**MTCH1 (Uncharacterized protein), Gallus gallus**

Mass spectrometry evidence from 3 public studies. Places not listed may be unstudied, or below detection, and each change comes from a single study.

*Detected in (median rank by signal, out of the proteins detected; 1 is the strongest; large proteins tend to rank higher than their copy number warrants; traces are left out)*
- brain: no. 2500 of 6300 (1 study)

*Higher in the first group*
- chondrogenic micromass cultures from chicken embryonic limb bud chondroprogenitor cells | day 15 vs day 1 of chondrogenic culture | 2.4x (n=3)
- chondrogenic micromass cultures from chicken embryonic limb bud chondroprogenitor cells | day 6 vs day 1 of chondrogenic culture | 2.7x (n=3)

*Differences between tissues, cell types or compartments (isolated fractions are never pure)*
- Gallus gallus embryo cells | migrasomes (collagen) vs cell body | 1.9x higher (n=3)
- Gallus gallus embryo cells | migrasomes (trypsin) vs cell body | 2.1x higher (n=2)